Title: cdk-11.1 (Cyclin-dependent kinase 11.1) in Caenorhabditis elegans

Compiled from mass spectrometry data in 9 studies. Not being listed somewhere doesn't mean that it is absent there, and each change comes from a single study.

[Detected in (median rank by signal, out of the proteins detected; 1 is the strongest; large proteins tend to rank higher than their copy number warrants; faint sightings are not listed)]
  whole organism — rank 1600 of 4200 (2 studies, 830 to 2400)
  young adult — rank 1900 of 5400 (1 study)
  gonad — rank 1700 of 2500 (1 study)
  whole animal — rank 2500 of 5500 (2 studies, 1600 to 3400)
  L4 larva — rank 4000 of 6000 (1 study)

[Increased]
  insoluble protein aggregates from Caenorhabditis elegans | day 6 vs day 0, wild type | 1.6x (n=3)
  whole adult Caenorhabditis elegans worms fed E. coli HT115 | adult day 12 vs adult day 2, both control RNAi | 1.6x (n=5)